## MZB1 (Marginal zone B- and B1-cell-specific protein), Homo sapiens

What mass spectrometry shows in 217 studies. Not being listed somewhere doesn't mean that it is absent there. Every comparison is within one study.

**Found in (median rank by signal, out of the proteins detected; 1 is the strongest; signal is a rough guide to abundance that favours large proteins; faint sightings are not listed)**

  B-ALL cells; no. 12 of 1800 (1 study)
  RPMI-8226 cells; no. 25 of 4900 (3 studies, 14 to 340)
  MM.1S cells; no. 36 of 5400 (7 studies, 9 to 480)
  jejunal mucosa; no. 60 of 6400 (1 study)
  mature scar; no. 45 of 1400 (1 study)
  OPM-2 cells; no. 120 of 8100 (1 study)
  NCI-H929 cells; no. 170 of 8500 (1 study)
  duodenum; no. 72 of 1300 (2 studies, 71 to 73)
  AMO-1 cells; no. 130 of 3900 (2 studies, 31 to 220)
  RC-K8 cells; no. 190 of 7800 (1 study)
  LP-1 cells; no. 260 of 8100 (1 study)
  tonsil; no. 180 of 3600 (2 studies, 130 to 240)
  bone marrow plasma cells; no. 270 of 4900 (2 studies, 14 to 530)
  appendix; no. 220 of 2000 (1 study)
  KMS-34 cells; no. 350 of 4700 (1 study)
  Ramos cells; no. 360 of 4500 (5 studies, 180 to 580)
  colon mucosa; no. 360 of 3700 (4 studies, 200 to 610)
  intestine; no. 290 of 2400 (2 studies, 160 to 410)
  head and neck squamous cell carcinoma tumor; no. 570 of 9200 (1 study)
  pelvis; no. 440 of 5400 (1 study)
  distal colon; no. 240 of 1600 (1 study)
  CCRF-CEM cells; no. 380 of 3600 (1 study)
  HMy2.C1R cells; no. 580 of 7700 (1 study)
  Jurkat cells; no. 560 of 6300 (16 studies, middle half 450 to 1200)
  colon; no. 470 of 4300 (9 studies, middle half 310 to 690)
  lung adenocarcinoma; no. 500 of 4800 (2 studies, 480 to 510)
  SD-1 cells; no. 600 of 5700 (1 study)
  ALL-SIL cells; no. 470 of 3300 (1 study)
  oral squamous cell carcinoma; no. 560 of 4600 (1 study)
  HPB-ALL cells; no. 480 of 3200 (1 study)
  lung tumor; no. 630 of 4700 (5 studies, 530 to 1100)
  gingiva; no. 350 of 1400 (1 study)
  abdominal aorta; no. 240 of 600 (1 study)
  vertebra; no. 730 of 5700 (1 study)
  P12-ICHIKAWA cells; no. 560 of 3300 (1 study)
  acute myeloid leukemia cells; no. 640 of 4300 (1 study)
  JJN-3 cells; no. 900 of 8400 (1 study)
  ascending colon; no. 480 of 2300 (1 study)
  skull; no. 650 of 4200 (2 studies, 380 to 930)
  proximal colon; no. 400 of 1600 (1 study)
  rectal cancer; no. 650 of 4000 (1 study)
  nasal mucosa; no. 300 of 860 (1 study)
  ileum; no. 610 of 3500 (1 study)
  thymus; no. 570 of 3100 (1 study)
  colorectal tumor; no. 670 of 4000 (5 studies, 330 to 1200)
  colorectal adenoma; no. 760 of 5200 (2 studies, 460 to 1100)
  JeKo-1 cells; no. 790 of 5500 (1 study)
  MOLT-16 cells; no. 620 of 3400 (1 study)
  skull bone marrow; no. 710 of 4300 (1 study)
  vertebra bone marrow; no. 800 of 5400 (1 study)
  pancreatic tumor; no. 790 of 5100 (4 studies, 560 to 1200)
  SUP-T1 cells; no. 580 of 2700 (2 studies, 270 to 890)
  mobilized peripheral blood CD34+ cells; no. 1000 of 8300 (1 study)
  AML cells; no. 850 of 5400 (2 studies, 380 to 1300)
  LOUCY cells; no. 750 of 3600 (1 study)
  T cells; no. 670 of 3000 (3 studies, 650 to 1700)
  T-ALL cells; no. 860 of 4800 (2 studies, 450 to 1300)
  leukemic stem/progenitor cells; no. 1100 of 7800 (1 study)
  PEER cells; no. 740 of 3400 (1 study)
  OSU-CLL cells; no. 380 of 840 (1 study)
  peripheral blood leukocytes; no. 850 of 4100 (1 study)
  pelvis bone marrow; no. 1000 of 5500 (1 study)
  urinary bladder; no. 780 of 3100 (2 studies, 730 to 830)
  spleen; no. 800 of 3200 (1 study)
  urine; no. 640 of 2000 (5 studies, 380 to 1200)
  cultured cancer cells; no. 1400 of 8300 (1 study)
  exocrine pancreas parenchyma; no. 750 of 2500 (1 study)
  breast lobules; no. 470 of 900 (1 study)
  gingival crevicular fluid; no. 480 of 880 (1 study)
  esophagus; no. 1100 of 4600 (4 studies, 540 to 1700)
  melanoma; no. 1300 of 6100 (2 studies, 1000 to 1600)
  colon submucosa/wall; no. 920 of 3000 (1 study)
  fibroblastic foci; no. 890 of 2700 (1 study)
  carotid artery; no. 810 of 2200 (1 study)
  thyroid; no. 790 of 2000 (2 studies, 550 to 1000)
  lymph node; no. 790 of 2000 (1 study)
  lymphoblastoid cells; no. 1100 of 3600 (2 studies, 700 to 1400)
  MOLT-4 cells; no. 1300 of 5600 (2 studies, 1100 to 1500)
  gastric tumor stroma; no. 700 of 1500 (1 study)
  mammary gland; no. 550 of 950 (1 study)
  breast tumor; no. 1000 of 3200 (7 studies, 730 to 1700)
  melanoma tumor; no. 950 of 2700 (1 study)
  carotid atherosclerotic plaque; no. 1200 of 4400 (1 study)
  bile duct; no. 980 of 2800 (2 studies, 360 to 1600)
  PLB-985 cells; no. 1500 of 5900 (1 study)
  ovarian tumor; no. 1600 of 7300 (1 study)
  lung; no. 1100 of 3200 (10 studies, middle half 580 to 1300)
  CD34+ bone marrow cells; no. 1200 of 4100 (1 study)
  C1R cells; no. 940 of 2200 (1 study)
  lung alveoli; no. 820 of 1700 (1 study)
  liver metastasis; no. 1700 of 7000 (1 study)
  chronic lymphocytic leukemia cells; no. 1300 of 4000 (2 studies, 1000 to 1600)
  T2 cells; no. 1400 of 4700 (1 study)
  tumor interstitial fluid; no. 980 of 2200 (1 study)
  pancreatic stroma; no. 1500 of 5300 (1 study)
  mammary xenograft tumor (Homo sapiens with Mus musculus); no. 1900 of 8300 (1 study)
  breast; no. 940 of 1900 (5 studies, 310 to 2700)
  RS4;11 cells; no. 1700 of 5800 (1 study)
  bronchoalveolar lavage fluid; no. 980 of 2000 (1 study)
  KARPAS-45 cells; no. 1300 of 3400 (1 study)
  colon goblet cells; no. 1900 of 6800 (1 study)
  SEM cells; no. 2100 of 8100 (1 study)
  Burkitt lymphoma tumor; no. 1600 of 4900 (1 study)
  oral squamous cell carcinoma tissue; no. 980 of 1700 (1 study)
  tear fluid; no. 1200 of 2400 (3 studies, 580 to 2000)
  CD8+ CAR-T cells; no. 1900 of 6400 (1 study)
  HL-60 cells; no. 1200 of 2000 (3 studies, 1100 to 2500)
  transplanted colon organoids; no. 1800 of 4700 (1 study)
  NALM-6 cells; no. 2500 of 8100 (1 study)
  HSB-2 cells; no. 1700 of 3300 (1 study)
  lymphoma cell lines; no. 3000 of 9100 (1 study)
  olfactory mucosa; no. 1900 of 3300 (1 study)
  CD4+ CAR-T cells; no. 2300 of 5100 (1 study)
  OCI-Ly1 cells; no. 2900 of 7900 (1 study)
  activated CD4+ T cells; no. 1900 of 3400 (1 study)
  CD8+ T cells; no. 1900 of 2900 (1 study)
  CD34+ hematopoietic stem/progenitor cells; no. 3000 of 7000 (1 study)
  liver; no. 2500 of 4600 (8 studies, middle half 2300 to 2800)
  AML blasts; no. 2800 of 5800 (2 studies, 2700 to 2900)
  peripheral blood mononuclear cells; no. 3100 of 5700 (2 studies, 1900 to 4400)
  blood neutrophils; no. 2900 of 4500 (3 studies, 2400 to 3400)
  craniopharyngioma; no. 3200 of 5300 (1 study)
  peripheral blood leukemia cells; no. 3500 of 5600 (3 studies, 2700 to 3500)
  MV4-11 cells; no. 4000 of 7400 (1 study)
  tumor; no. 4300 of 6200 (1 study)
  colon organoids; no. 4800 of 7500 (1 study)

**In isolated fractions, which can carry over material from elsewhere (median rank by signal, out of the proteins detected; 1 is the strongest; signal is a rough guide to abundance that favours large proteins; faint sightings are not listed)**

  myeloma plasma cells, cell surface; no. 30 of 2000 (1 study)
  stomach, ultrafiltrate below 10 kDa; no. 110 of 1700 (1 study)
  RPMI 8226 cells, cell surface; no. 640 of 2900 (2 studies, 380 to 900)
  AMO-1 cells, cell surface; no. 730 of 3400 (1 study)
  apoptotic bodies, extracellular vesicles; no. 600 of 2200 (1 study)
  plasma cells, cell surface; no. 920 of 3500 (1 study)
  MM.1S cells, cell surface; no. 860 of 2900 (1 study)
  Jurkat cells, extracellular vesicles; no. 1300 of 4600 (1 study)

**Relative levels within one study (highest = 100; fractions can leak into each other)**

  haematopoietic and lymphoid cancer cell lines 100, breast cancer cell lines 14, upper aerodigestive tract cancer cell lines 12, large intestine cancer cell lines 11, down to pleura cancer cell lines 6
  HCC1419 cells 100, T47D cells 27, BT-20 cells 26, HCC38 cells 25, down to MDA-MB-157 cells 20
  MDA-MB-453 cells 100, SUM185PE cells 22, HCC2157 cells 20, HCC1599 cells 20, down to HCC1937 cells 17
  SD-1 cells 100, PLB-985 cells 33, RS4;11 cells 26, HL-60 cells 14, down to NB4 cells 1
  COG-LL-394h cells 100, RPMI-8402 cells 97, TANOUE cells 87, Kasumi-9 cells 84, down to CCRF-HSB-2 cells 20
  mature scar 100, lung alveoli 7, fibroblastic foci 6
  Jurkat cells 100, MCF7 cells 2
  MM.1S cells extracellular vesicles 100, U266 cells extracellular vesicles 6, H929 cells extracellular vesicles 6
  Jurkat cells 100, K562 cells 2, HepG2 cells 1, RKO cells 1, down to MCF7 cells 1

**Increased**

  Crohn's disease affected area vs control, in ascending colon biopsies from pediatric patients: 2.7-fold (n=32)
  ulcerative colitis affected area vs control, in ascending colon biopsies from pediatric patients: 6.5-fold (n=30)
  EBV infection (7 days) vs uninfected, in primary B cells isolated from human peripheral blood and cultured: 2.1-fold (n=3)
  EBV infection (14 days) vs uninfected, in primary B cells isolated from human peripheral blood and cultured: 4.1-fold (n=3)
  EBV infection (28 days) vs uninfected, in primary B cells isolated from human peripheral blood and cultured: 6.2-fold (n=3)
  ML-792 (SUMOi) vs DMSO, 24 h after induction, in chromatin fraction of human BLaER1 cells: 1.8-fold (n=3)
  48 h after BCR stimulation vs before stimulation, in primary chronic lymphocytic leukemia B cells from peripheral blood of patients, cultured ex vivo: 1.7-fold (n=6)
  96 h after BCR stimulation vs before stimulation, in primary chronic lymphocytic leukemia B cells from peripheral blood of patients, cultured ex vivo: 5-fold (n=6)
  active eosinophilic esophagitis vs controls without active disease, in esophageal biopsies from people: quantified only in active EoE (n=15)
  ulcer edge vs paired non-involved tissue, in ileal biopsies from patients with Crohn's disease: 2.5-fold (n=8)
  aneurysm tissue without thrombus vs control aorta, in infrarenal abdominal aorta tissue from human adults: 68-fold (n=5)
  Crohn's disease vs healthy control, in intestinal biopsies (ileum or colon) from newly diagnosed, treatment-naive patients and healthy controls: 1.9-fold (n=67)
  polyomavirus BK nephropathy vs stable graft function control, in formalin-fixed paraffin-embedded kidney transplant biopsies from patients: quantified only in BK nephropathy (n=5, technical repeats)
  lymphocyte-rich hepatocellular carcinoma vs adjacent normal tissue, in formalin-fixed paraffin-embedded liver tissue from patients with hepatocellular carcinoma: 3.8-fold (n=13)
  alcohol-related cirrhosis vs healthy liver, in RIPA-soluble protein fraction of human liver tissue: quantified only in Cirrhosis (n=11)
  autoimmune hepatitis vs metabolic dysfunction-associated steatotic liver disease, in liver tissue of adults: 3.4-fold (n=15)
  idiopathic pulmonary fibrosis vs control, in lung tissue biopsies from adult patients: 8.2-fold (n=11)
  lung tumor vs normal tumor-adjacent tissue, in lung tissue of non-small cell lung cancer patients: 3.9-fold (n=25)
  idiopathic pulmonary fibrosis vs non-ILD control, in soluble protein fraction of human lung tissue: 32-fold (n=5)
  E14 (1 µM, 18 h) vs DMSO, in human MM.1S multiple myeloma cells: 1.5-fold (n=4)
  pancreatic ductal adenocarcinoma vs normal, in formalin-fixed paraffin-embedded pancreas tissue from people: 4.4-fold (n=9)
  10-fold excess cysteine vs complete medium (24 h), in human SKBR3 cells: 3.5-fold (n=3)
  periprosthetic joint infection vs non-infectious arthroplasty failure, in sonicate fluid from arthroplasty components removed at revision surgery from people: 3.2-fold (n=24)
  CKD stage 5 vs CKD stage 1, in urine of adult people: 3.2-fold (n=9)

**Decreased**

  AML1-ETO-positive vs AML1-ETO-negative AML, in CD34+ bone marrow cells from adults with acute myeloid leukemia: 5.8-fold (n=4)
  colorectal cancer vs adenoma, in colorectal carcinoma tissue vs colorectal adenoma tissue: 2.4-fold (n=30)
  14 days on 2D polystyrene vs day 0, in CD34-positive hematopoietic stem cells from mobilized peripheral blood of healthy donors, expanded in vitro: 2.7-fold (n=4)
  14 days on 3D PDMS scaffolds vs day 0, in CD34-positive hematopoietic stem cells from mobilized peripheral blood of healthy donors, expanded in vitro: 2.5-fold (n=4)
  liver metastasis vs normal adjacent colon mucosa, in liver tissue of patients with metastatic colorectal cancer vs colon tissue of patients with metastatic colorectal cancer: 54-fold (n=4)
  U266 EVs vs MM.1s EVs, in extracellular vesicles from human U266 multiple myeloma cells vs extracellular vesicles from human MM.1s multiple myeloma cells: 18-fold (n=3)

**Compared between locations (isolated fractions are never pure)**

  nucleus vs cytosol, resting cells, in Homo sapiens CD4+ T cells: 2.5-fold lower (n=3)
  fibroblastic foci vs IPF alveoli, in laser-capture microdissected formalin-fixed lung tissue from humans: 3.4-fold higher (n=12)
  stroma vs tumor epithelium, in Homo sapiens: 4.8-fold higher (n=15)
  skull vs pelvis, in Homo sapiens: 2-fold lower (n=15)